== TGGT1_293900 sporozoite protein with an altered thrombospondin repeat SPATR, Toxoplasma gondii ==

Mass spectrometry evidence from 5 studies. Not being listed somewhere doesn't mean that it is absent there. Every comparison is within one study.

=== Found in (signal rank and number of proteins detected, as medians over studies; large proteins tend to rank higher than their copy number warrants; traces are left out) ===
- tachyzoites  rank 1200 of 4400 (3 studies, 1100 to 1400)
- cultured cells  rank 1300 of 2600 (1 study)

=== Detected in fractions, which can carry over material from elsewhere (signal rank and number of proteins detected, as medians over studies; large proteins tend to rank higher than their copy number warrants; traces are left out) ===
- tachyzoites, vesicle-depleted supernatant  rank 100 of 510 (1 study)